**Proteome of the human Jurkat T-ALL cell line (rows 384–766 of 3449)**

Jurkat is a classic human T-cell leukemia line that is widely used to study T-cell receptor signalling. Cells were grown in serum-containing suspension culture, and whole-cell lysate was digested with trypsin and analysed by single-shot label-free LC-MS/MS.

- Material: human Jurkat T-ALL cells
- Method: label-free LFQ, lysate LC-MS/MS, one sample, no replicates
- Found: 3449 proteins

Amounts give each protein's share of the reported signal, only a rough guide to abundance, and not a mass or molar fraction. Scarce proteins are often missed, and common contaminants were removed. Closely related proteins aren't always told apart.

Nucleolar protein 56 (NOP56): 0.046%; Small ribosomal subunit protein eS26 (RPS26/RPS26P11): 0.046%; Nucleolar RNA helicase 2 (DDX21): 0.046%; Serine-threonine kinase receptor-associated protein (STRAP): 0.045%; ATP-binding cassette sub-family E member 1 (ABCE1): 0.045%; Large ribosomal subunit protein eL38 (RPL38): 0.045%; Nuclear mitotic apparatus protein 1 (NUMA1): 0.045%; Serine/arginine-rich splicing factor 7 (SRSF7): 0.045%; Drebrin (DBN1): 0.045%; Probable ATP-dependent RNA helicase DDX6 (DDX6): 0.045%; Ras-related protein Rap-1b (RAP1B/RAP1BL): 0.045%.
Proteasome subunit alpha type-4 (PSMA4): 0.045%; Ubiquitin carboxyl-terminal hydrolase 14 (USP14): 0.045%; Alpha-centractin (ACTR1A): 0.045%; Glia maturation factor gamma (GMFG): 0.044%; Splicing factor 3A subunit 1 (SF3A1): 0.044%; Leukotriene A-4 hydrolase (LTA4H): 0.044%; Dolichyl-diphosphooligosaccharide--protein glycosyltransferase subunit 2 (RPN2): 0.044%; Large ribosomal subunit protein eL24 (RPL24): 0.044%; Small ubiquitin-related modifier 2 (SUMO2/SUMO4/SUMO3): 0.044%; Nascent polypeptide-associated complex subunit alpha (NACA/NACA4P): 0.044%; Glucose-6-phosphate 1-dehydrogenase (G6PD): 0.044%.
Large ribosomal subunit protein uL24 (RPL26): 0.044%; MICOS complex subunit MIC60 (IMMT): 0.044%; 26S proteasome regulatory subunit 7 (PSMC2): 0.043%; Small ribosomal subunit protein eS17 (RPS17): 0.043%; Fructose-bisphosphate aldolase C (ALDOC): 0.043%; Glutathione S-transferase omega-1 (GSTO1): 0.043%; Farnesyl pyrophosphate synthase (FDPS): 0.043%; Trifunctional enzyme subunit alpha, mitochondrial (HADHA): 0.043%; Valine--tRNA ligase (VARS1): 0.043%; DNA repair nuclease/redox regulator APEX1 (APEX1): 0.043%; Protein disulfide-isomerase A6 (PDIA6): 0.043%.
Mitotic checkpoint protein BUB3 (BUB3): 0.043%; Small ribosomal subunit protein eS28 (RPS28): 0.043%; Alcohol dehydrogenase class-3 (ADH5): 0.043%; Nucleoprotein TPR (TPR): 0.042%; Phosphoribosylformylglycinamidine synthase (PFAS): 0.042%; Small ribosomal subunit protein eS10 (RPS10/RPS10P5): 0.042%; Large ribosomal subunit protein eL22 (RPL22): 0.042%; Heterogeneous nuclear ribonucleoprotein U-like protein 1 (HNRNPUL1): 0.042%; Actin-related protein 3 (ACTR3/ACTR3B/ACTR3C): 0.041%; Ribonuclease inhibitor (RNH1): 0.041%; Flap endonuclease 1 (FEN1): 0.041%.
U1 small nuclear ribonucleoprotein 70 kDa (SNRNP70): 0.041%; Metastasis-associated protein MTA2 (MTA2): 0.041%; ATP-dependent RNA helicase DDX1 (DDX1): 0.041%; 17S U2 SnRNP complex component HTATSF1 (HTATSF1): 0.041%; RNA-splicing ligase RtcB homolog (RTCB): 0.041%; Sorbitol dehydrogenase (SORD): 0.04%; Putative RNA-binding protein Luc7-like 2 (LUC7L2): 0.04%; Thioredoxin reductase 1, cytoplasmic (TXNRD1): 0.04%; Poly(U)-binding-splicing factor PUF60 (PUF60): 0.04%; Probable ATP-dependent RNA helicase DDX46 (DDX46): 0.04%; Methionine--tRNA ligase, cytoplasmic (MARS1): 0.04%.
Actin-related protein 2 (ACTR2): 0.04%; Eukaryotic peptide chain release factor GTP-binding subunit ERF3A (GSPT1): 0.04%; Proteasome subunit beta type-1 (PSMB1): 0.04%; ATP synthase peripheral stalk subunit OSCP, mitochondrial (ATP5PO): 0.04%; Glutathione reductase, mitochondrial (GSR): 0.04%; 26S proteasome non-ATPase regulatory subunit 11 (PSMD11): 0.04%; Small ribosomal subunit protein uS7 (RPS5): 0.04%; Leucine-rich repeat-containing protein 59 (LRRC59): 0.04%; Tumor protein D52 (TPD52): 0.039%; Large ribosomal subunit protein uL13 (RPL13A/RPL13AP3): 0.039%; RNA-binding protein 14 (RBM14): 0.039%.
Arginine--tRNA ligase, cytoplasmic (RARS1): 0.039%; Large ribosomal subunit protein eL19 (RPL19): 0.039%; Serine/arginine repetitive matrix protein 2 (SRRM2): 0.039%; Regulator of chromosome condensation (RCC1): 0.039%; Guanine nucleotide-binding protein G(i) subunit alpha-2 (GNAI2): 0.039%; Prohibitin 1 (PHB1): 0.039%; Programmed cell death 6-interacting protein (PDCD6IP): 0.039%; Nuclear pore membrane glycoprotein 210 (NUP210): 0.039%; Scaffold attachment factor B1 (SAFB): 0.039%; Actin-related protein 2/3 complex subunit 1B (ARPC1B): 0.038%; Ras-related protein Rab-11B (RAB11B/RAB11A/RAB25): 0.038%.
Dynein light chain 2, cytoplasmic (DYNLL2): 0.038%; Cyclin-dependent kinase 1 (CDK1/CDK3/CDK15/…): 0.038%; Tyrosine-protein kinase ZAP-70 (ZAP70): 0.038%; Double-stranded RNA-specific adenosine deaminase (ADAR): 0.038%; SWI/SNF complex subunit SMARCC1 (SMARCC1): 0.038%; Kinesin-1 heavy chain (KIF5B): 0.037%; Eukaryotic translation initiation factor 3 subunit I (EIF3I): 0.037%; Small nuclear ribonucleoprotein Sm D1 (SNRPD1): 0.037%; Ras-related protein Rab-7a (RAB7A): 0.037%; ADP-sugar pyrophosphatase (NUDT5): 0.037%; Alpha-soluble NSF attachment protein (NAPA/NAPB): 0.037%.
Cold shock domain-containing protein E1 (CSDE1): 0.037%; Cleavage and polyadenylation specificity factor subunit 5 (NUDT21): 0.037%; Glutamine--tRNA ligase (QARS1): 0.037%; Thioredoxin domain-containing protein 5 (TXNDC5): 0.037%; Casein kinase II subunit alpha (CSNK2A1/CSNK2A3): 0.037%; Solute carrier family 25 member 3 (SLC25A3): 0.036%; Putative heat shock protein HSP 90-beta 2 (HSP90AB2P): 0.036%; Hypoxanthine-guanine phosphoribosyltransferase (HPRT1): 0.036%; Caprin-1 (CAPRIN1): 0.036%; 26S proteasome non-ATPase regulatory subunit 13 (PSMD13): 0.036%; 26S proteasome regulatory subunit 4 (PSMC1): 0.036%.
Small ribosomal subunit protein eS24 (RPS24): 0.036%; Ezrin (EZR): 0.036%; Heterochromatin protein 1-binding protein 3 (HP1BP3): 0.036%; NHP2-like protein 1 (SNU13): 0.036%; 26S proteasome regulatory subunit 8 (PSMC5): 0.036%; Citrate synthase, mitochondrial (CS): 0.036%; Aminoacyl tRNA synthase complex-interacting multifunctional protein 1 (AIMP1): 0.035%; Heterogeneous nuclear ribonucleoprotein A/B (HNRNPAB): 0.035%; Serine/arginine-rich splicing factor 6 (SRSF6): 0.035%; 26S proteasome non-ATPase regulatory subunit 3 (PSMD3): 0.035%; Coatomer subunit beta' (COPB2): 0.035%.
Glutamine--fructose-6-phosphate aminotransferase [isomerizing] 1 (GFPT1): 0.035%; Phenylalanine--tRNA ligase beta subunit (FARSB): 0.035%; Eukaryotic translation initiation factor 4H (EIF4H): 0.035%; Eukaryotic translation initiation factor 3 subunit L (EIF3L): 0.035%; Lon protease homolog, mitochondrial (LONP1): 0.034%; DnaJ homolog subfamily A member 1 (DNAJA1): 0.034%; Small ribosomal subunit protein eS7 (RPS7): 0.034%; Microtubule-associated protein 4 (MAP4): 0.034%; Tyrosine-protein kinase Lck (LCK): 0.034%; Large ribosomal subunit protein uL15 (RPL27A): 0.034%; Proliferation marker protein Ki-67 (MKI67): 0.034%.
Annexin A2 (ANXA2/ANXA2P2): 0.034%; Small ribosomal subunit protein eS27 (RPS27): 0.033%; Proteasome subunit beta type-2 (PSMB2): 0.033%; RNA-binding protein Raly (RALY): 0.033%; KH domain-containing, RNA-binding, signal transduction-associated protein 1 (KHDRBS1/KHDRBS2): 0.033%; Small ribosomal subunit protein uS19 (RPS15): 0.033%; Septin-2 (SEPTIN2): 0.033%; Prohibitin-2 (PHB2): 0.033%; Rho-related GTP-binding protein RhoG (RHOG): 0.033%; Cytosol aminopeptidase (LAP3): 0.033%; Apoptotic chromatin condensation inducer in the nucleus (ACIN1): 0.033%.
Eukaryotic translation initiation factor 3 subunit F (EIF3F): 0.033%; Tripeptidyl-peptidase 2 (TPP2): 0.033%; AP-2 complex subunit beta (AP2B1): 0.032%; Protein mago nashi homolog 2 (MAGOHB): 0.032%; Hsp90 co-chaperone Cdc37 (CDC37): 0.032%; Serine/arginine-rich splicing factor 2 (SRSF2): 0.032%; SWI/SNF-related matrix-associated actin-dependent regulator of chromatin subfamily A member 5 (SMARCA5): 0.032%; Nucleolar protein 58 (NOP58): 0.032%; Splicing factor 3A subunit 3 (SF3A3): 0.032%; Thyroid hormone receptor-associated protein 3 (THRAP3): 0.032%; Eukaryotic translation initiation factor 3 subunit E (EIF3E): 0.031%.
Splicing factor U2AF 65 kDa subunit (U2AF2): 0.031%; RNA-binding protein 8A (RBM8A): 0.031%; Ribonucleoside-diphosphate reductase large subunit (RRM1): 0.031%; 26S proteasome non-ATPase regulatory subunit 6 (PSMD6): 0.031%; Gamma-enolase (ENO2): 0.031%; Cytochrome c oxidase subunit 4 isoform 1, mitochondrial (COX4I1): 0.031%; Eukaryotic translation initiation factor 5B (EIF5B): 0.031%; 26S proteasome regulatory subunit 6B (PSMC4): 0.031%; Obg-like ATPase 1 (OLA1): 0.031%; Ubiquitin-conjugating enzyme E2 variant 1 (UBE2V1): 0.031%; RNA-binding protein 39 (RBM39): 0.031%.
Adenine phosphoribosyltransferase (APRT): 0.031%; DNA-binding protein SATB1 (SATB1/SATB2): 0.03%; Cysteine and histidine-rich domain-containing protein 1 (CHORDC1): 0.03%; Platelet-activating factor acetylhydrolase IB subunit beta (PAFAH1B1): 0.03%; Platelet-activating factor acetylhydrolase IB subunit alpha1 (PAFAH1B3): 0.03%; Succinate dehydrogenase [ubiquinone] flavoprotein subunit, mitochondrial (SDHA): 0.03%; Cytochrome b-c1 complex subunit 1, mitochondrial (UQCRC1): 0.03%; Acidic leucine-rich nuclear phosphoprotein 32 family member E (ANP32E): 0.03%; Ras-related protein Rab-1B (RAB1B/RAB1C): 0.03%; RNA-binding protein EWS (EWSR1): 0.03%; Chromobox protein homolog 1 (CBX1): 0.03%.
Proteasome activator complex subunit 2 (PSME2): 0.03%; SUMO-activating enzyme subunit 1 (SAE1): 0.03%; Myb-binding protein 1A (MYBBP1A): 0.03%; Tubulin alpha-1C chain (TUBA1C): 0.03%; Transcription factor BTF3 (BTF3): 0.029%; Peroxisomal multifunctional enzyme type 2 (HSD17B4): 0.029%; Activator of 90 kDa heat shock protein ATPase homolog 1 (AHSA1): 0.029%; Protein ERGIC-53 (LMAN1): 0.029%; Large ribosomal subunit protein eL31 (RPL31): 0.029%; Asparagine--tRNA ligase, cytoplasmic (NARS1): 0.029%; ERO1-like protein alpha (ERO1A/ERO1B): 0.029%.
Acetyl-CoA acetyltransferase, cytosolic (ACAT2): 0.029%; Myosin light chain 3 (MYL3): 0.029%; Peptidyl-prolyl cis-trans isomerase FKBP3 (FKBP3): 0.029%; Ribosomal L1 domain-containing protein 1 (RSL1D1): 0.029%; Eukaryotic translation initiation factor 2 subunit 2 (EIF2S2): 0.029%; Hematopoietic lineage cell-specific protein (HCLS1): 0.029%; Splicing factor U2AF 35 kDa subunit (U2AF1/U2AF1L4): 0.029%; E3 ubiquitin-protein ligase HUWE1 (HUWE1): 0.028%; SAP domain-containing ribonucleoprotein (SARNP): 0.028%; Trifunctional enzyme subunit beta, mitochondrial (HADHB): 0.028%; ATP synthase peripheral stalk subunit d, mitochondrial (ATP5PD): 0.028%.
Delta(3,5)-Delta(2,4)-dienoyl-CoA isomerase, mitochondrial (ECH1): 0.028%; Chromobox protein homolog 5 (CBX5): 0.028%; Heat shock protein 75 kDa, mitochondrial (TRAP1): 0.028%; Hydroxyacyl-coenzyme A dehydrogenase, mitochondrial (HADH): 0.028%; Tyrosine-protein phosphatase non-receptor type 6 (PTPN6): 0.028%; Signal recognition particle 9 kDa protein (SRP9): 0.028%; Large ribosomal subunit protein eL33 (RPL35A): 0.028%; V-type proton ATPase catalytic subunit A (ATP6V1A): 0.028%; Cytochrome c oxidase subunit 5A, mitochondrial (COX5A): 0.028%; Nucleosome assembly protein 1-like 4 (NAP1L4): 0.028%; Structural maintenance of chromosomes protein 2 (SMC2): 0.028%.
Reticulon-4 (RTN4): 0.028%; Eukaryotic translation initiation factor 3 subunit M (EIF3M): 0.028%; Serrate RNA effector molecule homolog (SRRT): 0.027%; Importin subunit alpha-1 (KPNA2): 0.027%; Dihydrolipoyl dehydrogenase, mitochondrial (DLD): 0.027%; ATP synthase peripheral stalk subunit b, mitochondrial (ATP5PB): 0.027%; Cell division control protein 42 homolog (CDC42/RHOJ/RHOQ): 0.027%; Serine--tRNA ligase, cytoplasmic (SARS1): 0.027%; Ubiquitin-associated protein 2-like (UBAP2L): 0.027%; Coatomer subunit beta (COPB1): 0.027%; Nuclear pore complex protein Nup93 (NUP93): 0.027%.
U2 snRNP-associated SURP motif-containing protein (U2SURP): 0.027%; Fermitin family homolog 3 (FERMT3): 0.027%; Histone acetyltransferase type B catalytic subunit (HAT1): 0.027%; N-alpha-acetyltransferase 15, NatA auxiliary subunit (NAA15): 0.027%; Tryptophan--tRNA ligase, cytoplasmic (WARS1): 0.027%; SUMO-conjugating enzyme UBC9 (UBE2I): 0.026%; Vacuolar protein sorting-associated protein 35 (VPS35): 0.026%; Actin-related protein 2/3 complex subunit 2 (ARPC2): 0.026%; Lamin-B2 (LMNB2): 0.026%; Protein SGT1 homolog (SUGT1): 0.026%; Heterogeneous nuclear ribonucleoprotein U-like protein 2 (HNRNPUL2): 0.026%.
4-trimethylaminobutyraldehyde dehydrogenase (ALDH9A1): 0.026%; Eukaryotic translation initiation factor 3 subunit D (EIF3D): 0.026%; Acetyl-CoA acetyltransferase, mitochondrial (ACAT1): 0.026%; SUMO-activating enzyme subunit 2 (UBA2): 0.026%; Host cell factor 1 (HCFC1): 0.026%; Cation-independent mannose-6-phosphate receptor (IGF2R): 0.026%; Small ribosomal subunit protein uS14 (RPS29): 0.026%; Eukaryotic translation initiation factor 4 gamma 2 (EIF4G2): 0.025%; Spermidine synthase (SRM): 0.025%; Cytochrome b-c1 complex subunit 2, mitochondrial (UQCRC2): 0.025%; Protein-L-isoaspartate(D-aspartate) O-methyltransferase (PCMT1): 0.025%.
Elongin-C (ELOC): 0.025%; Na(+)/H(+) exchange regulatory cofactor NHE-RF1 (NHERF1): 0.025%; Large ribosomal subunit protein eL34 (RPL34): 0.025%; Aldo-keto reductase family 1 member A1 (AKR1A1): 0.025%; Protein arginine N-methyltransferase 5 (PRMT5): 0.025%; Jupiter microtubule associated homolog 1 (JPT1): 0.025%; E3 SUMO-protein ligase RanBP2 (RANBP2/RGPD5/RGPD4): 0.025%; Proteasome activator complex subunit 3 (PSME3): 0.025%; Large ribosomal subunit protein eL43 (RPL37A/RPL37AP8): 0.025%; Sarcoplasmic/endoplasmic reticulum calcium ATPase 3 (ATP2A3): 0.025%; ATP-dependent DNA helicase Q1 (RECQL): 0.025%.
ATP synthase F(1) complex subunit gamma, mitochondrial (ATP5F1C): 0.025%; Eukaryotic translation initiation factor 6 (EIF6): 0.025%; Golgi apparatus protein 1 (GLG1): 0.024%; Inorganic pyrophosphatase 2, mitochondrial (PPA2): 0.024%; RNA cytidine acetyltransferase (NAT10): 0.024%; Annexin A7 (ANXA7): 0.024%; Protein DEK (DEK): 0.024%; Replication protein A 32 kDa subunit (RPA2): 0.024%; Sorcin (SRI): 0.024%; Glutaredoxin-1 (GLRX): 0.024%; Protein kinase C alpha type (PRKCA/PRKCG): 0.024%.
U5 small nuclear ribonucleoprotein 40 kDa protein (SNRNP40): 0.024%; Single-stranded DNA-binding protein, mitochondrial (SSBP1): 0.024%; Growth factor receptor-bound protein 2 (GRB2): 0.024%; Glyoxalase domain-containing protein 4 (GLOD4): 0.024%; Ubiquitin carboxyl-terminal hydrolase 7 (USP7): 0.024%; 14-3-3 protein eta (YWHAH): 0.024%; Protein phosphatase 1G (PPM1G): 0.024%; Aconitate hydratase, mitochondrial (ACO2): 0.024%; Glutaredoxin-3 (GLRX3): 0.024%; Thioredoxin-like protein 1 (TXNL1): 0.024%; Succinyl-CoA:3-ketoacid coenzyme A transferase 1, mitochondrial (OXCT1/OXCT2): 0.024%.
Structural maintenance of chromosomes protein 1A (SMC1A): 0.024%; Small ribosomal subunit protein uS12 (RPS23): 0.024%; Cytosolic non-specific dipeptidase (CNDP2): 0.024%; Polyadenylate-binding protein 4 (PABPC4/PABPC4L): 0.023%; Cytoskeleton-associated protein 5 (CKAP5): 0.023%; WD40 repeat-containing protein SMU1 (SMU1): 0.023%; 26S proteasome non-ATPase regulatory subunit 7 (PSMD7): 0.023%; Mesencephalic astrocyte-derived neurotrophic factor (MANF): 0.023%; Thioredoxin-related transmembrane protein 1 (TMX1): 0.023%; 26S proteasome non-ATPase regulatory subunit 4 (PSMD4): 0.023%; Annexin A11 (ANXA11/ANXA13): 0.023%.
Large ribosomal subunit protein eL29 (RPL29): 0.023%; Signal recognition particle 14 kDa protein (SRP14): 0.023%; Eukaryotic peptide chain release factor subunit 1 (ETF1): 0.023%; 26S proteasome regulatory subunit 6A (PSMC3): 0.023%; Glutathione S-transferase Mu 3 (GSTM3): 0.023%; Cyclin-dependent kinase 6 (CDK6): 0.023%; Pyruvate dehydrogenase E1 component subunit beta, mitochondrial (PDHB): 0.023%; Casein kinase II subunit beta (CSNK2B): 0.023%; Cell division cycle 5-like protein (CDC5L): 0.023%; Nicotinamide phosphoribosyltransferase (NAMPT): 0.023%; Heat shock 70 kDa protein 1B (HSPA1B/HSPA1A): 0.023%.
Signal recognition particle subunit SRP72 (SRP72): 0.023%; Sarcoplasmic/endoplasmic reticulum calcium ATPase 2 (ATP2A2/ATP2A1): 0.023%; Protein CDV3 homolog (CDV3): 0.023%; Dedicator of cytokinesis protein 2 (DOCK2): 0.023%; Dipeptidyl peptidase 3 (DPP3): 0.022%; Prolyl endopeptidase (PREP): 0.022%; Myosin phosphatase Rho-interacting protein (MPRIP): 0.022%; Actin-related protein 2/3 complex subunit 5 (ARPC5): 0.022%; Ras-related protein Rab-14 (RAB14): 0.022%; Calumenin (CALU): 0.022%; Cytoplasmic dynein 1 intermediate chain 2 (DYNC1I2): 0.022%.
Proteasome subunit beta type-5 (PSMB5): 0.022%; AH receptor-interacting protein (AIP): 0.022%; Argininosuccinate synthase (ASS1): 0.022%; HLA class I histocompatibility antigen, A alpha chain (HLA-A): 0.022%; Methionine adenosyltransferase 2 subunit beta (MAT2B): 0.022%; Cytochrome c oxidase subunit 5B, mitochondrial (COX5B): 0.022%; CYFIP-related Rac1 interactor B (CYRIB): 0.022%; Basigin (BSG): 0.022%; Engulfment and cell motility protein 1 (ELMO1): 0.022%; DNA topoisomerase 2-beta (TOP2B): 0.022%; Apoptosis-inducing factor 1, mitochondrial (AIFM1): 0.022%.
Glucosamine-6-phosphate deaminase 1 (GNPDA1): 0.022%; Ras-related C3 botulinum toxin substrate 2 (RAC2): 0.022%; NAD-dependent malic enzyme, mitochondrial (ME2): 0.022%; Thioredoxin domain-containing protein 17 (TXNDC17): 0.022%; Spliceosome associated factor 3, U4/U6 recycling protein (SART3): 0.022%; ATP-dependent RNA helicase DDX18 (DDX18): 0.022%; Translin (TSN): 0.022%; Bleomycin hydrolase (BLMH): 0.022%; 28S rRNA (cytosine(4447)-C(5))-methyltransferase (NOP2): 0.022%; PDZ and LIM domain protein 1 (PDLIM1): 0.022%; Actin-like protein 6A (ACTL6A/ACTL6B): 0.022%.
Septin-1 (SEPTIN1): 0.022%; SH2 domain-containing protein 1A (SH2D1A): 0.021%; Histone H1.4 (H1-4/H1-1/H1-6): 0.021%; DNA ligase 1 (LIG1): 0.021%; NSFL1 cofactor p47 (NSFL1C): 0.021%; Eukaryotic translation initiation factor 3 subunit G (EIF3G): 0.021%; Phenylalanine--tRNA ligase alpha subunit (FARSA): 0.021%; Tubulin--tyrosine ligase-like protein 12 (TTLL12): 0.021%; 26S proteasome non-ATPase regulatory subunit 12 (PSMD12): 0.021%; COP9 signalosome complex subunit 4 (COPS4): 0.021%; Band 4.1-like protein 2 (EPB41L2): 0.021%.
Eukaryotic translation initiation factor 3 subunit K (EIF3K): 0.021%; High mobility group protein HMG-I/HMG-Y (HMGA1): 0.021%; Large ribosomal subunit protein eL42 (RPL36A/RPL36AL): 0.021%; RNA cytosine C(5)-methyltransferase NSUN2 (NSUN2): 0.021%; Phosphoglucomutase-1 (PGM1): 0.021%; 26S proteasome non-ATPase regulatory subunit 14 (PSMD14): 0.021%; Ubiquitin-like FUBI-ribosomal protein eS30 fusion protein (FAU): 0.021%; Sterol carrier protein 2 (SCP2): 0.021%; F-actin-capping protein subunit alpha-2 (CAPZA2): 0.021%; 26S proteasome regulatory subunit 10B (PSMC6): 0.021%; Formin-binding protein 1 (FNBP1): 0.021%.
Adenylate kinase 2, mitochondrial (AK2): 0.021%; Peroxiredoxin-5, mitochondrial (PRDX5): 0.021%; Dynactin subunit 2 (DCTN2): 0.021%; Programmed cell death protein 5 (PDCD5): 0.02%; Dolichyl-diphosphooligosaccharide--protein glycosyltransferase 48 kDa subunit (DDOST): 0.02%; Delta-1-pyrroline-5-carboxylate synthase (ALDH18A1): 0.02%; Cytochrome b5 type B (CYB5B): 0.02%; S-phase kinase-associated protein 1 (SKP1): 0.02%; H/ACA ribonucleoprotein complex subunit DKC1 (DKC1): 0.02%; Thymidylate synthase (TYMS): 0.02%; 5'-3' exoribonuclease 2 (XRN2): 0.02%.
Paraspeckle component 1 (PSPC1): 0.02%; Leucine-rich repeat-containing protein 47 (LRRC47): 0.02%; Nuclear transport factor 2 (NUTF2): 0.02%; General transcription factor II-I (GTF2I/GTF2IRD2/GTF2IRD2B): 0.02%; General vesicular transport factor p115 (USO1/DENND4C): 0.02%; Lysine-specific histone demethylase 1A (KDM1A): 0.02%; Large ribosomal subunit protein eL28 (RPL28): 0.02%; Sister chromatid cohesion protein PDS5 homolog A (PDS5A): 0.02%; 26S proteasome non-ATPase regulatory subunit 10 (PSMD10): 0.02%; Histone H1.10 (H1-10): 0.02%; Phosphopentomutase (PGM2): 0.02%.
Proteasome subunit beta type-3 (PSMB3): 0.02%; Cleavage and polyadenylation specificity factor subunit 6 (CPSF6): 0.02%; Transcription elongation factor SPT5 (SUPT5H): 0.02%; Ras-related protein Rab-5C (RAB5C): 0.02%; Ataxin-2-like protein (ATXN2L): 0.02%; Transmembrane emp24 domain-containing protein 10 (TMED10): 0.02%; Structural maintenance of chromosomes protein 3 (SMC3): 0.02%; Eukaryotic initiation factor 4A-II (EIF4A2): 0.019%; Drebrin-like protein (DBNL): 0.019%; 2,4-dienoyl-CoA reductase [(3E)-enoyl-CoA-producing], mitochondrial (DECR1): 0.019%; PHD finger protein 6 (PHF6): 0.019%.
Rap1 GTPase-GDP dissociation stimulator 1 (RAP1GDS1): 0.019%; Prefoldin subunit 5 (PFDN5): 0.019%; Nucleolar transcription factor 1 (UBTF): 0.019%; Rho guanine nucleotide exchange factor 6 (ARHGEF6): 0.019%; U2 small nuclear ribonucleoprotein A' (SNRPA1): 0.019%; Tubulin alpha-1A chain (TUBA1A/TUBA3E): 0.019%; Replication protein A 14 kDa subunit (RPA3): 0.019%; Thymocyte nuclear protein 1 (THYN1): 0.019%; mRNA export factor RAE1 (RAE1): 0.019%.